PTK2, Focal adhesion kinase 1 in Homo sapiens (entries 1 to 241 of 725)

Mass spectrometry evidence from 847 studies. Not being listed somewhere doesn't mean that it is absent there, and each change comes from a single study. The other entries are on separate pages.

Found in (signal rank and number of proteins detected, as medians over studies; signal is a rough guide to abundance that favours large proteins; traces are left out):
KURAMOCHI cells  no. 180 of 5100 (1 study)
ES-2 cells  no. 320 of 4800 (1 study)
NIH:OVCAR-3 cells  no. 340 of 4900 (1 study)
GSC456 glioblastoma stem cells  no. 490 of 7000 (1 study)
iPSC-derived neuronal cells  no. 550 of 7600 (1 study)
vertebra  no. 470 of 5700 (1 study)
IGROV1 cells  no. 480 of 5200 (1 study)
OECM-1 cells  no. 620 of 6700 (1 study)
renal proximal tubular epithelial cells  no. 770 of 7500 (1 study)
renal proximal tubular epithelial cells (Homo sapiens with BK polyomavirus)  no. 780 of 7500 (1 study)
OVSAHO cells  no. 660 of 5000 (1 study)
CaOV3 cells  no. 700 of 5000 (1 study)
MEL202 R625G-DEG cells  no. 890 of 7900 (1 study)
platelets  no. 590 of 3300 (6 studies, 480 to 1200)
urothelial cells  no. 910 of 7500 (1 study)
HCCLM3 cells  no. 830 of 5800 (1 study)
urothelial cells (Homo sapiens with BK polyomavirus)  no. 950 of 7500 (1 study)
blood serum  no. 400 of 1300 (1 study)
A-498 cells  no. 970 of 7400 (1 study)
endothelial cells  no. 750 of 4300 (1 study)
UPMM2 cells  no. 640 of 3000 (1 study)
SCC13 cells  no. 790 of 4400 (1 study)
D283 Med cells  no. 1200 of 9600 (1 study)
UPMM3 cells  no. 700 of 3200 (1 study)
HFFF2 cells (Homo sapiens with Human betaherpesvirus 5)  no. 1000 of 6800 (1 study)
lentoid bodies  no. 1200 of 8700 (1 study)
intrahepatic cholangiocarcinoma cell lines  no. 660 of 2700 (1 study)
kidney tubular epithelial cells  no. 1200 of 9200 (1 study)
A1847 cells  no. 870 of 4400 (1 study)
HPAC cells  no. 1000 of 6100 (1 study)
hESC-derived organoids  no. 1100 of 7200 (1 study)
dermal microvascular endothelial cells  no. 1100 of 6700 (2 studies, 370 to 1800)
fibroblasts (Homo sapiens with Murine respirovirus)  no. 1200 of 7300 (1 study)
OKF6/TERT1 cells  no. 900 of 4100 (1 study)
blood platelets  no. 720 of 2600 (4 studies, 570 to 830)
MCF7 and T47D cells  no. 1200 of 7400 (1 study)
cerebral arteries  no. 300 of 430 (1 study)
DKFZ-BT40 cells  no. 1100 of 5600 (1 study)
endothelial colony forming cells  no. 1300 of 8300 (1 study)
RKO cells  no. 1000 of 5200 (9 studies, middle half 810 to 1200)
1321N1 cells  no. 1500 of 11000 (1 study)
pelvis  no. 1100 of 5400 (1 study)
NCI-H660 cells  no. 1400 of 9500 (1 study)
EA.hy926 cells  no. 1300 of 7900 (2 studies, 1200 to 1400)
OVCAR-8 cells  no. 1200 of 6000 (3 studies, 680 to 1400)
tumor  no. 1200 of 6200 (1 study)
iPSC-derived neural cells  no. 1400 of 8300 (1 study)
HFFF2 cells  no. 1200 of 6700 (1 study)
cervical squamous cell carcinoma cells  no. 1200 of 6300 (1 study)
HFFF-TERT fibroblasts (Homo sapiens with Human betaherpesvirus 5)  no. 1300 of 7000 (2 studies, 1000 to 1600)
EBC-1 cells  no. 1300 of 7100 (1 study)
cultured adipocytes  no. 1200 of 6000 (1 study)
PC-3 and PC-3M cells  no. 810 of 2600 (1 study)
fibroblasts (Homo sapiens with human cytomegalovirus)  no. 1300 of 6600 (1 study)
kidney tubulointerstitium  no. 1300 of 6800 (1 study)
pancreatic duct-like organoids  no. 1200 of 5200 (2 studies, 640 to 1700)
lung endothelial cells  no. 1500 of 8500 (1 study)
EGI-1 cells  no. 1300 of 5800 (1 study)
kidney endothelial cells  no. 1600 of 8500 (1 study)
brain endothelial cells  no. 1600 of 8500 (1 study)
U251 cells  no. 1400 of 6600 (2 studies, 840 to 2000)
osteosarcoma cells  no. 1500 of 7100 (1 study)
pancreatic neuroendocrine neoplasm  no. 1500 of 7000 (1 study)
HUVEC  no. 1500 of 7500 (4 studies, 1400 to 1700)
COR-L24 cells  no. 1600 of 8500 (1 study)
SK-MEL-28 cells  no. 1800 of 11000 (1 study)
tumor pericytes  no. 1300 of 5600 (1 study)
RT-112 cells  no. 890 of 2600 (1 study)
Panc 10.05 cells  no. 1300 of 5500 (1 study)
mammary epithelial and breast cancer cell lines  no. 1200 of 4300 (1 study)
stem cell-derived cerebral organoids  no. 1300 of 5600 (1 study)
skull  no. 1200 of 4200 (2 studies, 480 to 1800)
BT-549 cells  no. 1400 of 5900 (4 studies, 530 to 1900)
placenta barrier model  no. 1500 of 7000 (1 study)
blood outgrowth endothelial cells  no. 1600 of 8300 (1 study)
iPSC-derived astrocytes (Homo sapiens with JC polyomavirus)  no. 1600 of 7600 (1 study)
SW1710 cells  no. 910 of 2500 (1 study)
testis  no. 1400 of 5700 (1 study)
cardiac endothelial cells  no. 1700 of 8400 (1 study)
prefrontal cortex  no. 1700 of 8500 (1 study)
SiHa cells (Homo sapiens with Human papillomavirus type 16)  no. 1100 of 3900 (1 study)
skull bone marrow  no. 1200 of 4300 (1 study)
oocytes  no. 800 of 1900 (1 study)
Hs 578T cells  no. 1400 of 5600 (2 studies, 1000 to 1700)
LS1034 cells  no. 1600 of 7900 (1 study)
glomerulus  no. 1000 of 2900 (2 studies, 940 to 1100)
K029A cells  no. 1500 of 6600 (1 study)
SU.86.86 cells  no. 1700 of 7900 (1 study)
JHOC-5 cells  no. 1500 of 6900 (2 studies, 370 to 2700)
aortic endothelial cells  no. 1500 of 6100 (2 studies, 1300 to 1600)
PC-3 cells  no. 1400 of 5800 (10 studies, middle half 1300 to 1700)
H441 cells  no. 1700 of 7700 (2 studies, 1100 to 2300)
synovial membrane  no. 1600 of 7000 (1 study)
cancer-associated fibroblasts  no. 1600 of 6700 (2 studies, 1400 to 1700)
ovarian carcinoma  no. 1300 of 4400 (1 study)
iPSC-derived endothelial cells  no. 1600 of 6700 (1 study)
OV81.2 cells  no. 1600 of 7200 (1 study)
A549 cells (Homo sapiens with Human adenovirus C serotype 5)  no. 1400 of 5600 (1 study)
LS180 cells  no. 2000 of 11000 (1 study)
KCNR cells  no. 1800 of 8700 (1 study)
AC16 cells  no. 1600 of 6500 (2 studies, 1100 to 2000)
HMC3 cells  no. 1800 of 8100 (2 studies, 1300 to 2200)
liver endothelial cells  no. 1800 of 8400 (1 study)
motor cortex  no. 1100 of 3000 (1 study)
internal thoracic artery endothelial cells  no. 1100 of 3000 (1 study)
UM-UC-3 cells  no. 1300 of 4100 (2 studies, 1100 to 1400)
NCI-H1568 cells  no. 1700 of 7200 (1 study)
urothelial tumoroids  no. 1200 of 3800 (1 study)
germinal vesicle oocytes  no. 1500 of 6000 (1 study)
induced neurons  no. 1600 of 6700 (4 studies, 970 to 2800)
bronchial epithelial cells (Homo sapiens with Severe acute respiratory syndrome-related coronavirus)  no. 1500 of 5400 (1 study)
OCI-Ly1 cells  no. 1800 of 7900 (1 study)
MDA-MB-231-LM2 cells  no. 1500 of 5600 (1 study)
A549 cells (Homo sapiens with Influenza B virus)  no. 1500 of 5300 (1 study)
trophoblast stem cells  no. 1300 of 4400 (1 study)
bronchial epithelial cells (Homo sapiens with Severe acute respiratory syndrome coronavirus 2)  no. 1500 of 5400 (1 study)
ovarian clear cell carcinoma cells  no. 1600 of 6100 (1 study)
OE33 cells  no. 1400 of 4600 (2 studies, 870 to 1900)
coronary artery endothelial cells  no. 1300 of 3900 (4 studies, 610 to 2800)
HT-29 cells  no. 1700 of 7100 (6 studies, 1000 to 2700)
TT cells  no. 1900 of 8100 (1 study)
brain microvascular endothelial cells  no. 1400 of 4900 (5 studies, 1300 to 2300)
BT40 cells  no. 1400 of 4600 (1 study)
UPMD2 cells  no. 1200 of 3200 (1 study)
pancreatic tumor  no. 1900 of 8200 (2 studies, 1600 to 2200)
HCT116 cells  no. 1600 of 5600 (30 studies, middle half 1200 to 1900)
cholangiocytes  no. 1800 of 7500 (1 study)
pancreatic islets  no. 1600 of 5800 (2 studies, 1400 to 1700)
cultured breast cell line  no. 1700 of 6900 (1 study)
Mast97 cells  no. 2000 of 8700 (1 study)
umbilical vein endothelial cells  no. 1600 of 5900 (3 studies, 1200 to 2000)
low-grade serous ovarian carcinoma cell lines  no. 1600 of 5500 (1 study)
mesangial cells  no. 1800 of 6800 (1 study)
MDA-MB-231 cells  no. 1500 of 5100 (27 studies, middle half 1000 to 2000)
A549 cells  no. 1700 of 6300 (25 studies, middle half 1400 to 2100)
glioblastoma cells  no. 1800 of 6800 (4 studies, 1200 to 2900)
embryonic stem cells  no. 1800 of 7200 (5 studies, 990 to 3400)
KM12SM cells  no. 1800 of 6700 (1 study)
SUM159PT cells  no. 1700 of 6000 (4 studies, 1300 to 1900)
cortical organoids  no. 1500 of 4900 (4 studies, 1000 to 2200)
HPAF-II cells  no. 1500 of 4900 (1 study)
aortic smooth muscle cells  no. 1600 of 5300 (1 study)
prostate tumor orthograft (Homo sapiens with Mus musculus)  no. 1200 of 3100 (1 study)
MEG-01 cells  no. 1900 of 7300 (2 studies, 1700 to 2100)
femoral artery  no. 1300 of 3600 (1 study)
Ewing sarcoma xenograft tumors (Homo sapiens with Mus musculus)  no. 1700 of 5600 (1 study)
MAST109 cells  no. 2100 of 8700 (1 study)
dermal lymphatic endothelial cells  no. 1500 of 4600 (1 study)
bone marrow mesenchymal stem cells  no. 1900 of 7100 (1 study)
SW1990 cells  no. 1900 of 7000 (1 study)
articular chondrocytes  no. 1900 of 7200 (1 study)
midbrain organoids  no. 1800 of 6300 (1 study)
hTERT RPE-1 cells  no. 1900 of 7100 (3 studies, 950 to 2000)
U-87 MG cells  no. 2000 of 7400 (3 studies, 1200 to 3100)
SW1463 cells  no. 2100 of 8600 (1 study)
RPE1 cells  no. 1600 of 4600 (3 studies, 850 to 1600)
KM12L4a cells  no. 1700 of 5600 (1 study)
BT-20 cells  no. 1800 of 6000 (2 studies, 1500 to 2000)
glioma stem cells  no. 1900 of 7000 (3 studies, 1500 to 2100)
brain  no. 1600 of 4900 (4 studies, 1400 to 2300)
liver sinusoidal endothelial cells  no. 1900 of 6800 (1 study)
SNU-C5 cells (Homo sapiens with Escherichia coli)  no. 2200 of 9100 (1 study)
A549-hACE2 cells  no. 1900 of 6700 (1 study)
A549-hACE2 cells (Homo sapiens with Severe acute respiratory syndrome coronavirus 2)  no. 1900 of 6700 (1 study)
BT-474 cells  no. 1800 of 5800 (4 studies, 1300 to 2100)
A549 cells (Homo sapiens with Influenza A virus)  no. 2000 of 7100 (4 studies, 1600 to 3000)
LPS141 cells  no. 1900 of 6600 (1 study)
lung  no. 1700 of 5300 (6 studies, 1300 to 3000)
subcutaneous adipose tissue  no. 1600 of 4800 (2 studies, 1300 to 2000)
giant cell tumor of bone cells  no. 2000 of 7000 (1 study)
intestinal organoid monolayers (Homo sapiens with microbial community)  no. 1900 of 6300 (1 study)
HAP1 cells  no. 2000 of 7100 (10 studies, middle half 1700 to 2800)
A673 cells  no. 1800 of 5900 (2 studies, 1800 to 1900)
MCF10A cells  no. 1800 of 6000 (8 studies, middle half 1600 to 2000)
astrocytes  no. 1700 of 4800 (2 studies, 1100 to 2200)
SKOV3-IP1 cells  no. 1900 of 6300 (1 study)
LM2 cells  no. 2100 of 7400 (1 study)
OVCAR-3 cells  no. 2100 of 7300 (3 studies, 1500 to 2100)
pluripotent stem cell-derived neurons  no. 1500 of 4100 (1 study)
medulloblastoma tumor  no. 2200 of 8300 (1 study)
RPTEC/TERT1 cells  no. 1400 of 3300 (2 studies, 1300 to 1600)
DU145 cells  no. 1900 of 6200 (2 studies, 1600 to 2300)
ARPE-19 cells  no. 2000 of 6600 (2 studies, 1600 to 2400)
H1299 cells  no. 2100 of 7300 (3 studies, 1700 to 3500)
kidney tubules  no. 1700 of 5000 (1 study)
urothelial tumor cells  no. 1500 of 3700 (1 study)
AsPC-1 cells  no. 1600 of 4000 (3 studies, 1400 to 1600)
HaCaT cells (Homo sapiens with Human alphaherpesvirus 1)  no. 1900 of 5800 (1 study)
SNU-C5 cells  no. 2200 of 8000 (1 study)
HCC1937 cells  no. 1600 of 4100 (1 study)
SK-N-BE(2) cells  no. 2000 of 6600 (2 studies, 1800 to 2300)
GAMG cells  no. 2100 of 7000 (2 studies, 1600 to 2500)
adrenal gland  no. 2000 of 6300 (3 studies, 1700 to 2100)
A549-ACE2 cells  no. 1900 of 5700 (3 studies, 970 to 3000)
HFFF-TERT fibroblasts (Homo sapiens with Vaccinia virus)  no. 2100 of 6900 (2 studies, 1800 to 2400)
CA1 region of hippocampus  no. 1800 of 5300 (1 study)
olfactory neuroepithelial cells  no. 1400 of 2900 (1 study)
SK-N-BE(2) cells (Homo sapiens with Human alphaherpesvirus 3)  no. 1900 of 5600 (1 study)
HFFF-TERT fibroblasts  no. 2100 of 6900 (2 studies, 1800 to 2400)
U2OS cells  no. 1800 of 5200 (18 studies, middle half 1200 to 2400)
perirhinal cortex  no. 1800 of 4900 (1 study)
HBEC3-KT cells  no. 1700 of 4600 (1 study)
T24 cells  no. 1900 of 5700 (3 studies, 660 to 2200)
exocrine pancreas parenchyma  no. 1900 of 5900 (1 study)
KYSE-270 cells  no. 2300 of 8300 (1 study)
A2780 cells  no. 2200 of 7300 (3 studies, 280 to 2600)
PSN1 cells  no. 2400 of 8900 (1 study)
colorectal cancer organoids  no. 2000 of 6200 (3 studies, 1700 to 2500)
colon cancer cells  no. 2000 of 6100 (1 study)
exocrine pancreas  no. 2100 of 6700 (1 study)
A549-ACE2 cells (Homo sapiens with Severe acute respiratory syndrome coronavirus 2)  no. 1900 of 5700 (3 studies, 860 to 2900)
low-grade serous ovarian cancer cells  no. 1500 of 3400 (1 study)
medulloblastoma  no. 2300 of 7700 (2 studies, 2200 to 2300)
trophectoderm stem cells  no. 1400 of 3000 (1 study)
Kasumi-1 cells  no. 1700 of 4500 (3 studies, 1700 to 3500)
organotypic epidermis  no. 2100 of 6700 (1 study)
pancreatic cancer cells  no. 2200 of 7000 (2 studies, 2100 to 2200)
UMRC-2 cells  no. 1300 of 2400 (1 study)
BxPC-3 cells  no. 1500 of 3400 (2 studies)
T47D cells  no. 1900 of 5200 (6 studies, 1400 to 2500)
lung microvascular endothelial cells  no. 1800 of 4600 (1 study)
induced pluripotent stem cells  no. 2300 of 7700 (14 studies, middle half 1900 to 2700)
MRC-5 cells  no. 1500 of 3500 (1 study)
SU-DIPGXIII cells  no. 1300 of 2600 (1 study)
A549-ACE2 cells (Homo sapiens with Severe acute respiratory syndrome-related coronavirus)  no. 2000 of 5700 (1 study)
NT2-D1 cells  no. 1800 of 4800 (1 study)
SH-SY5Y cells  no. 2300 of 7500 (12 studies, middle half 1700 to 2600)
KM12 cells  no. 1900 of 5500 (2 studies, 1800 to 2000)
SNU-387 cells  no. 2100 of 6300 (2 studies, 1700 to 2400)
MD55A3 cells  no. 2300 of 7700 (1 study)
dorsolateral prefrontal cortex  no. 1400 of 2800 (1 study)
spleen  no. 1500 of 3200 (1 study)
iPSC-derived neurons  no. 2200 of 6900 (5 studies, 1900 to 3400)
dermis  no. 1300 of 2500 (2 studies, 1100 to 1500)
NB1 cells  no. 2400 of 8300 (2 studies, 2200 to 2600)
breast tumor  no. 1700 of 4100 (5 studies, 1200 to 2600)
neural stem cells  no. 2400 of 8400 (2 studies, 2300 to 2600)
iPSC-derived cardiomyocyte differentiation culture  no. 1800 of 4400 (1 study)
carotid artery  no. 1200 of 2200 (1 study)
dentate gyrus  no. 1900 of 4900 (1 study)
neuroepithelial stem cells  no. 1500 of 3200 (1 study)